## Oryza sativa Os03g0405500 – Probable nucleoredoxin 1-1

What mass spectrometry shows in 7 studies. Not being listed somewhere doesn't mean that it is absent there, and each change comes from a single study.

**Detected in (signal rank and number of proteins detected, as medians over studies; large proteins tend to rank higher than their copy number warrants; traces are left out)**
* seedling [rank 140 of 4200 (1 study)]
* leaf (Oryza sativa with Magnaporthe oryzae) [rank 200 of 2300 (1 study)]
* leaf [rank 470 of 6200 (5 studies, 150 to 1500)]
* seed [rank 1300 of 6000 (1 study)]
* shoot (Oryza sativa with Rhizoctonia solani) [rank 1800 of 4300 (1 study)]
* shoot [rank 1900 of 4300 (1 study)]

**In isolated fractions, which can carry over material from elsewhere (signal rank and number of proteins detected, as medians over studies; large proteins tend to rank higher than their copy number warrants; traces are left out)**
* shoot, extracellular vesicles (Oryza sativa with Rhizoctonia solani) [rank 830 of 3300 (1 study)]
* shoot, extracellular vesicles [rank 1100 of 3900 (1 study)]

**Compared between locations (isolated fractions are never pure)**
* Oryza sativa; seed vs leaf: 7.6x lower (n=3)